Title: Cer 18:0;O2/26:0

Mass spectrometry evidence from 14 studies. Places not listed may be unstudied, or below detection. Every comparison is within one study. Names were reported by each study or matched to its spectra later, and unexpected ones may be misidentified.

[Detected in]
  blood plasma (Homo sapiens) — 2 studies
  ear skin (Mus musculus) — 2 studies
  liver (Mus musculus) — 2 studies
  Angus cells (Canis lupus familiaris) — 1 study
  CMT12 cells (Canis lupus familiaris) — 1 study
  CMT27 cells (Canis lupus familiaris) — 1 study
  liver (Homo sapiens) — 1 study
  urine (Homo sapiens) — 1 study
  esophagus (Homo sapiens) — 1 study
  intestinal lumen (Homo sapiens) — 1 study
  stool (Homo sapiens) — 1 study
  HCT116 spheroids (Homo sapiens) — 1 study
  HT-29 spheroids (Homo sapiens) — 1 study
  brain (Mesocricetus auratus) — 1 study
  feces (Mus musculus) — 1 study
  RAW264.7 cells (Mus musculus) — 1 study
  liver tumor (Mus musculus) — 1 study
  CD8+ T cells (Mus musculus) — 1 study

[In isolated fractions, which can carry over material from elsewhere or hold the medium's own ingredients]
  RAW264.7 cells, dense microsomes (Mus musculus) — 1 study
  RAW264.7 cells, mitochondria (Mus musculus) — 1 study
  RAW264.7 cells, nucleus (Mus musculus) — 1 study
  RAW264.7 cells, plasma membrane (Mus musculus) — 1 study

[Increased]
  cerulenin (IC50, 48 h) vs control — human HCT 116 colorectal cancer spheroids — 2.1-fold (n=5)
  high cholesterol/high fat diet vs normal diet, both Ldlr knockout — thioglycollate-elicited peritoneal macrophages of male mice — 2.6-fold (n=9)
  Ldlr knockout vs wild type, both on high cholesterol/high fat diet — thioglycollate-elicited peritoneal macrophages of male mice — 3.6-fold (n=9)

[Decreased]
  phosphoethanolamine (5 days) vs control medium — activated OT-I CD8+ T cells from mice expanded in culture — 1.7-fold (n=5)
  Spade vs wild type at 4 weeks — ear skin of mice at 4 weeks of age — 7-fold (n=3)
  Spade vs wild type at 8 weeks — ear skin of mice at 8 weeks of age — 7.6-fold (n=4)
  Spade vs wild type at 10 weeks — ear skin of mice at 10 weeks of age — 9-fold (n=3)